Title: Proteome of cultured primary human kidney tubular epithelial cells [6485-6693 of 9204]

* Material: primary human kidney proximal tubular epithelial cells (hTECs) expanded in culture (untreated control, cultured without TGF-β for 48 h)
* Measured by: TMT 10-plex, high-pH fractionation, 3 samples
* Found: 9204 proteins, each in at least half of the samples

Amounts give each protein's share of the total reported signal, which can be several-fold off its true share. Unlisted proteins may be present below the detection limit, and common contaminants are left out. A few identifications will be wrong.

6485. Transmembrane protein 208 (TMEM208) [Q9BTX3]	14 ppm
6486. Long-chain fatty acid transport protein 1 (SLC27A1) [Q6PCB7]	14 ppm
6487. Tubulin--tyrosine ligase (TTL) [Q8NG68]	14 ppm
6488. Charged multivesicular body protein 4c (CHMP4C) [Q96CF2]	14 ppm
6489. RING finger and CHY zinc finger domain-containing protein 1 (RCHY1) [Q96PM5]	14 ppm
6490. Oxysterol-binding protein-related protein 5 (OSBPL5) [Q9H0X9]	14 ppm
6491. Target of EGR1 protein 1 (TOE1) [Q96GM8]	14 ppm
6492. E3 ubiquitin-protein ligase RNF146 (RNF146) [Q9NTX7]	14 ppm
6493. Protein FAM8A1 (FAM8A1) [Q9UBU6]	14 ppm
6494. Regulator of microtubule dynamics protein 2 (RMDN2) [Q96LZ7]	14 ppm
6495. Cyclic AMP-dependent transcription factor ATF-2 (ATF2) [B8ZZU6]	14 ppm
6496. FAST kinase domain-containing protein 3, mitochondrial (FASTKD3) [Q14CZ7]	14 ppm
6497. Cathepsin F (CTSF) [Q9UBX1]	14 ppm
6498. Solute carrier family 30 (Zinc transporter), member 6, isoform CRA_b (SLC30A6) [B5MCR8]	14 ppm
6499. Formylglycine-generating enzyme (SUMF1) [Q8NBK3]	14 ppm
6500. Protein fem-1 homolog C (FEM1C) [Q96JP0]	14 ppm
6501. AN1-type zinc finger protein 3 (ZFAND3) [Q9H8U3]	14 ppm
6502. AP-4 complex accessory subunit Tepsin (TEPSIN) [Q96N21]	14 ppm
6503. Synaptosomal-associated protein 47 (SNAP47) [A0A087X0B7]	14 ppm
6504. Vacuolar ATPase assembly protein VMA22 (VMA22) [Q96NT0]	14 ppm
6505. Mitochondrial basic amino acids transporter (SLC25A29) [Q8N8R3]	14 ppm
6506. Nucleoside diphosphate phosphatase ENTPD5 (ENTPD5) [O75356]	14 ppm
6507. Mitochondrial fission regulator 1 (MTFR1) [Q15390]	14 ppm
6508. Ubiquitin-conjugating enzyme E2 Q2 (UBE2Q2) [Q8WVN8]	14 ppm
6509. Epimerase family protein SDR39U1 (SDR39U1) [Q9NRG7]	14 ppm
6510. Polyribonucleotide 5'-hydroxyl-kinase Clp1 (CLP1) [Q92989]	14 ppm
6511. Small integral membrane protein 7 (SMIM7) [M0R0R3]	14 ppm
6512. Cyclic AMP-responsive element-binding protein 1 (CREB1) [P16220]	14 ppm
6513. Glypican-4 (GPC4) [O75487]	14 ppm
6514. Mitochondrial import inner membrane translocase subunit Tim17-A (TIMM17A) [Q99595]	14 ppm
6515. Nucleotide sugar transporter SLC35D1 (SLC35D1) [Q9NTN3]	14 ppm
6516. Death domain-containing protein CRADD (CRADD) [P78560]	14 ppm
6517. DNA polymerase epsilon subunit 3 (POLE3) [Q9NRF9]	14 ppm
6518. Transcription factor Gibbin (AHDC1) [Q5TGY3]	13 ppm
6519. Phytanoyl-CoA dioxygenase domain-containing protein 1 (PHYHD1) [Q5SRE7]	13 ppm
6520. Protein O-mannosyl-transferase 2 (POMT2) [Q9UKY4]	13 ppm
6521. Mitoguardin 1 (MIGA1) [Q8NAN2]	13 ppm
6522. ER degradation-enhancing alpha-mannosidase-like protein 1 (EDEM1) [Q92611]	13 ppm
6523. Protein FAM118A (FAM118A) [Q9NWS6]	13 ppm
6524. Methyl-CpG-binding domain protein 1 (MBD1) [Q9UIS9]	13 ppm
6525. BLOC-3 complex member HPS1 (HPS1) [Q92902]	13 ppm
6526. Normal mucosa of esophagus-specific gene 1 protein (NMES1) [Q9C002]	13 ppm
6527. 7-methylguanosine phosphate-specific 5'-nucleotidase (NT5C3B) [Q969T7]	13 ppm
6528. LIM and senescent cell antigen-like-containing domain protein 2 (LIMS2) [Q7Z4I7]	13 ppm
6529. Ubiquitin carboxyl-terminal hydrolase 3 (USP3) [Q9Y6I4]	13 ppm
6530. Glucose-induced degradation protein 8 homolog (GID8) [Q9NWU2]	13 ppm
6531. Mitochondrial nucleoid-associated protein 1 (MTNAP1) [Q9BSJ5]	13 ppm
6532. TBC1 domain family member 7 (TBC1D7) [Q9P0N9]	13 ppm
6533. Insulin-like growth factor-binding protein 4 (IGFBP4) [P22692]	13 ppm
6534. F-box/WD repeat-containing protein 5 (FBXW5) [Q969U6]	13 ppm
6535. Target of rapamycin complex subunit LST8 (MLST8) [Q9BVC4]	13 ppm
6536. RNA-binding region-containing protein 3 (RNPC3) [Q96LT9]	13 ppm
6537. F-box only protein 42 (FBXO42) [Q6P3S6]	13 ppm
6538. Frizzled-2 (FZD2) [Q14332]	13 ppm
6539. BRI3-binding protein (BRI3BP) [Q8WY22]	13 ppm
6540. Integrin beta-8 (ITGB8) [P26012]	13 ppm
6541. DNA-directed RNA polymerases I, II, and III subunit RPABC2 (POLR2F) [U3KQB0]	13 ppm
6542. Rap guanine nucleotide exchange factor 6 (E9PCH4)	13 ppm
6543. Peroxisomal membrane protein PMP34 (SLC25A17) [O43808]	13 ppm
6544. Peptidyl-tRNA hydrolase (PTRH1) [Q86Y79]	13 ppm
6545. Very long chain fatty acid elongase 5 (ELOVL5) [Q9NYP7]	13 ppm
6546. AN1-type zinc finger protein 6 (ZFAND6) [Q6FIF0]	13 ppm
6547. Ribosomal protein S6 kinase beta-2 (RPS6KB2) [Q9UBS0]	13 ppm
6548. Collagen alpha-4(IV) chain (COL4A4) [P53420]	13 ppm
6549. tRNA dimethylallyltransferase (TRIT1) [Q9H3H1]	13 ppm
6550. TRAF-interacting protein with FHA domain-containing protein A (TIFA) [Q96CG3]	13 ppm
6551. Cytochrome P450 4V2 (CYP4V2) [Q6ZWL3]	13 ppm
6552. Histone deacetylase complex subunit SAP30 (SAP30) [O75446]	13 ppm
6553. Transcription factor 12 (TCF12) [Q99081]	13 ppm
6554. BCLAF1 and THRAP3 family member 3 (BCLAF3) [A2AJT9]	13 ppm
6555. Histone H2B type 3-B (H2BC26) [Q8N257]	13 ppm
6556. Ubiquitin-conjugating enzyme E2 A (UBE2A) [P49459]	13 ppm
6557. Max-like protein X (MLX) [Q9UH92]	13 ppm
6558. Transcriptional adapter 3 (TADA3) [O75528]	13 ppm
6559. Interferon regulatory factor 9 (IRF9) [Q00978]	13 ppm
6560. DCN1-like protein 4 (DCUN1D4) [Q92564]	13 ppm
6561. Alpha-synuclein (SNCA) [E7EPV7]	13 ppm
6562. Atrophin-1 (ATN1) [P54259]	13 ppm
6563. Protein O-mannosyl-transferase TMEM260 (TMEM260) [Q9NX78]	13 ppm
6564. GPALPP motifs-containing protein 1 (GPALPP1) [Q8IXQ4]	13 ppm
6565. Cathepsin O (CTSO) [P43234]	13 ppm
6566. Adhesion G protein-coupled receptor L2 (ADGRL2) [O95490]	13 ppm
6567. Calpain-15 (CAPN15) [O75808]	13 ppm
6568. Molybdopterin synthase catalytic subunit (MOCS2) [O96007]	13 ppm
6569. Probable RNA polymerase II nuclear localization protein SLC7A6OS (SLC7A6OS) [A0A087WY19]	13 ppm
6570. Protein O-linked-mannose beta-1,4-N-acetylglucosaminyltransferase 2 (POMGNT2) [Q8NAT1]	13 ppm
6571. Receptor expression-enhancing protein 6 (REEP6) [Q96HR9]	13 ppm
6572. B-cell CLL/lymphoma 7 protein family member C (BCL7C) [Q8WUZ0]	13 ppm
6573. Axin-1 (AXIN1) [O15169]	13 ppm
6574. DNA polymerase delta subunit 2 (POLD2) [P49005]	13 ppm
6575. Heat shock protein beta-2 (HSPB2) [Q16082]	13 ppm
6576. Thioredoxin domain-containing protein 11 (TXNDC11) [Q6PKC3]	13 ppm
6577. E3 ubiquitin-protein ligase Hakai (CBLL1) [Q75N03]	13 ppm
6578. POTE ankyrin domain family member J (POTEJ) [P0CG39]	13 ppm
6579. ER lumen protein-retaining receptor 3 (KDELR3) [O43731]	13 ppm
6580. Lysophospholipid acyltransferase LPCAT4 (LPCAT4) [Q643R3]	13 ppm
6581. Tubulin alpha chain-like 3 (TUBAL3) [A6NHL2]	13 ppm
6582. GSK3B-interacting protein (GSKIP) [Q9P0R6]	13 ppm
6583. DNA-directed RNA polymerase I subunit RPA43 (POLR1F) [Q3B726]	13 ppm
6584. DNA-binding protein REPIN1 (REPIN1) [Q9BWE0]	13 ppm
6585. Polyprenal reductase (SRD5A3) [Q9H8P0]	13 ppm
6586. WD repeat domain phosphoinositide-interacting protein 1 (WIPI1) [Q5MNZ9]	13 ppm
6587. Protein-tyrosine sulfotransferase 2 (TPST2) [O60704]	13 ppm
6588. Adhesion G protein-coupled receptor F5 (ADGRF5) [Q8IZF2]	13 ppm
6589. 40S ribosomal protein S15a (H3BN98)	13 ppm
6590. Archaemetzincin-2 (AMZ2) [Q86W34]	13 ppm
6591. Delta(14)-sterol reductase TM7SF2 (TM7SF2) [O76062]	13 ppm
6592. Polypeptide N-acetylgalactosaminyltransferase 12 (GALNT12) [Q8IXK2]	13 ppm
6593. Ubiquitin carboxyl-terminal hydrolase 35 (USP35) [Q9P2H5]	13 ppm
6594. Limb region 1 protein homolog (LMBR1) [Q8WVP7]	13 ppm
6595. Leucine-rich repeat-containing protein 17 (LRRC17) [Q8N6Y2]	13 ppm
6596. Eukaryotic translation initiation factor 4E-binding protein 1 (EIF4EBP1) [Q13541]	13 ppm
6597. Ras association domain-containing protein 7 (RASSF7) [Q02833]	13 ppm
6598. Interleukin-1 receptor accessory protein (IL1RAP) [Q9NPH3]	13 ppm
6599. PHD finger protein 10 (PHF10) [Q8WUB8]	13 ppm
6600. Transmembrane protein 62 (TMEM62) [H3BVF7]	13 ppm
6601. Mitogen-activated protein kinase kinase kinase 11 (MAP3K11) [Q16584]	13 ppm
6602. Heat shock protein beta-6 (HSPB6) [O14558]	13 ppm
6603. NACHT, LRR and PYD domains-containing protein 1 (NLRP1) [Q9C000]	13 ppm
6604. MARVEL domain-containing protein 1 (MARVELD1) [Q9BSK0]	13 ppm
6605. Neuronal cell adhesion molecule (NRCAM) [C9JYY6]	13 ppm
6606. Interferon-induced protein 44-like (IFI44L) [Q53G44]	13 ppm
6607. RNF185 [A9X3U0]	13 ppm
6608. PAN2-PAN3 deadenylation complex catalytic subunit PAN2 (PAN2) [Q504Q3]	13 ppm
6609. NF-kappa-B inhibitor alpha (NFKBIA) [P25963]	13 ppm
6610. Transforming growth factor beta activator LRRC32 (LRRC32) [Q14392]	13 ppm
6611. Protein kinase C zeta type (PRKCZ) [Q05513]	13 ppm
6612. Transmembrane protein 135 (TMEM135) [Q86UB9]	13 ppm
6613. Receptor-interacting serine/threonine-protein kinase 3 (RIPK3) [Q9Y572]	13 ppm
6614. Cytochrome c oxidase assembly factor 4 homolog, mitochondrial (COA4) [Q9NYJ1]	13 ppm
6615. ATP synthase subunit s, mitochondrial (DMAC2L) [Q99766]	13 ppm
6616. Poly (ADP-ribose) polymerase family, member 2, isoform CRA_a (PARP2) [G3V167]	13 ppm
6617. Protein CLN8 (CLN8) [Q9UBY8]	13 ppm
6618. Transmembrane protein 160 (TMEM160) [Q9NX00]	13 ppm
6619. Cytoplasmic dynein 2 intermediate chain 1 (DYNC2I1) [Q8WVS4]	13 ppm
6620. Cip1-interacting zinc finger protein (CIZ1) [F5H2X7]	13 ppm
6621. AMP deaminase 3 (AMPD3) [Q01432]	13 ppm
6622. Mesoderm induction early response protein 2 (MIER2) [A0A087WXW2]	13 ppm
6623. Transmembrane and ubiquitin-like domain-containing protein 1 (TMUB1) [Q9BVT8]	13 ppm
6624. cAMP-dependent protein kinase type I-beta regulatory subunit (PRKAR1B) [P31321]	13 ppm
6625. 1-acyl-sn-glycerol-3-phosphate acyltransferase beta (AGPAT2) [O15120]	13 ppm
6626. GATOR1 complex protein DEPDC5 (DEPDC5) [O75140]	13 ppm
6627. Transmembrane protein 222 (TMEM222) [Q8TDQ4]	13 ppm
6628. Lymphokine-activated killer T-cell-originated protein kinase (PBK) [Q96KB5]	13 ppm
6629. Thymidylate synthase (TYMS) [P04818]	13 ppm
6630. Semaphorin-4D (SEMA4D) [Q92854]	13 ppm
6631. Rho GTPase-activating protein 27 (ARHGAP27) [Q6ZUM4]	13 ppm
6632. Gem-associated protein 8 (GEMIN8) [Q9NWZ8]	13 ppm
6633. Guanine nucleotide exchange factor subunit RIC1 (RIC1) [Q4ADV7]	13 ppm
6634. Tyrosine-protein kinase FRK (FRK) [P42685]	13 ppm
6635. Zinc finger CCHC domain-containing protein 17 (ZCCHC17) [Q9NP64]	13 ppm
6636. Zinc finger protein 22 (ZNF22) [P17026]	13 ppm
6637. Lysophospholipase D GDPD1 (GDPD1) [Q8N9F7]	13 ppm
6638. Ras association domain-containing protein 3 (RASSF3) [Q86WH2]	13 ppm
6639. Transcription initiation factor TFIID subunit 4 (TAF4) [O00268]	13 ppm
6640. Kelch-like protein 26 (KLHL26) [Q53HC5]	13 ppm
6641. E3 ubiquitin-protein ligase TRIM65 (TRIM65) [Q6PJ69]	13 ppm
6642. Ankyrin repeat domain-containing protein 54 (ANKRD54) [D3YTC9]	13 ppm
6643. Probable fibrosin-1 (FBRS) [J3KNZ9]	13 ppm
6644. Cell growth regulator with EF hand domain protein 1 (CGREF1) [Q99674]	13 ppm
6645. DNA-directed primase/polymerase protein (PRIMPOL) [Q96LW4]	13 ppm
6646. Nuclear receptor subfamily 2 group C member 2 (NR2C2) [P49116]	12 ppm
6647. von Hippel-Lindau disease tumor suppressor (VHL) [P40337]	12 ppm
6648. RNA-binding protein MEX3D (MEX3D) [Q86XN8]	12 ppm
6649. Rho-related BTB domain-containing protein 3 (RHOBTB3) [O94955]	12 ppm
6650. Zinc finger protein 525 (ZNF525) [Q8N782]	12 ppm
6651. BTB (POZ) domain containing 10, isoform CRA_c (BTBD10) [B7Z503]	12 ppm
6652. Phosphopantothenoylcysteine decarboxylase (PPCDC) [H3BRQ0]	12 ppm
6653. Centrosome-associated protein 350 (CEP350) [Q5VT06]	12 ppm
6654. ERO1-like protein beta (ERO1B) [Q86YB8]	12 ppm
6655. Mediator of RNA polymerase II transcription subunit 25 (MED25) [Q71SY5]	12 ppm
6656. Nicotinamide/nicotinic acid mononucleotide adenylyltransferase 3 (NMNAT3) [Q96T66]	12 ppm
6657. [Pyruvate dehydrogenase (acetyl-transferring)] kinase isozyme 1, mitochondrial (PDK1) [Q15118]	12 ppm
6658. KxDL motif-containing protein 1 (KXD1) [M0QY77]	12 ppm
6659. Peroxisomal succinyl-coenzyme A thioesterase (ACOT4) [Q8N9L9]	12 ppm
6660. Ligand-dependent nuclear receptor-interacting factor 1 (LRIF1) [Q5T3J3]	12 ppm
6661. 2-amino-3-ketobutyrate coenzyme A ligase, mitochondrial (GCAT) [O75600]	12 ppm
6662. Chemokine-like factor (CKLF) [Q9UBR5]	12 ppm
6663. Coronin-2A (CORO2A) [Q92828]	12 ppm
6664. S-adenosylmethionine decarboxylase proenzyme (AMD1) [Q5VXN5]	12 ppm
6665. Proheparin-binding EGF-like growth factor (HBEGF) [Q99075]	12 ppm
6666. Kelch-like protein 7 (KLHL7) [Q8IXQ5]	12 ppm
6667. Serine protease FAM111A (FAM111A) [Q96PZ2]	12 ppm
6668. Sulfotransferase 1E1 (SULT1E1) [P49888]	12 ppm
6669. Transmembrane protein 231 (TMEM231) [Q9H6L2]	12 ppm
6670. Nucleotide triphosphate diphosphatase NUDT15 (NUDT15) [Q9NV35]	12 ppm
6671. Poly(rC)-binding protein 4 (PCBP4) [P57723]	12 ppm
6672. Cytochrome c oxidase subunit 6A1, mitochondrial (COX6A1) [P12074]	12 ppm
6673. Nuclear factor 1 B-type (NFIB) [O00712]	12 ppm
6674. BTB (POZ) domain containing 5, isoform CRA_d (KLHL28) [J3KNY7]	12 ppm
6675. Nuclear factor 1 (NFIX) [C9JWJ8]	12 ppm
6676. Coiled-coil domain-containing protein 174 (CCDC174) [Q6PII3]	12 ppm
6677. MpV17 transgene, murine homolog, glomerulosclerosis, isoform CRA_d (MPV17) [G5E9F5]	12 ppm
6678. Lysosomal thioesterase PPT2 (PPT2) [Q9UMR5]	12 ppm
6679. Homer protein homolog 1 (HOMER1) [Q86YM7]	12 ppm
6680. Ubiquitin carboxyl-terminal hydrolase 20 (USP20) [Q9Y2K6]	12 ppm
6681. Kelch-like protein 13 (KLHL13) [Q9P2N7]	12 ppm
6682. Man(5)GlcNAc(2)-PP-dolichol translocation protein RFT1 (RFT1) [Q96AA3]	12 ppm
6683. Centrosome-associated protein ALMS1 (ALMS1) [Q8TCU4]	12 ppm
6684. Protein YIPF4 (YIPF4) [Q9BSR8]	12 ppm
6685. Calcium-binding protein 39-like (CAB39L) [Q9H9S4]	12 ppm
6686. Zinc finger CCHC domain-containing protein 7 (ZCCHC7) [Q8N3Z6]	12 ppm
6687. RNA binding protein fox-1 homolog 2 (RBFOX2) [O43251]	12 ppm
6688. F-box only protein 44 (FBXO44) [Q9H4M3]	12 ppm
6689. Mitochondrial fission regulator 1-like (MTFR1L) [Q9H019]	12 ppm
6690. Protein lin-7 homolog A (LIN7A) [O14910]	12 ppm
6691. Small ribosomal subunit protein bS21m (MRPS21) [P82921]	12 ppm
6692. Histidine protein methyltransferase 1 homolog (METTL18) [O95568]	12 ppm
6693. Protein YIF1B (YIF1B) [Q5BJH7]	12 ppm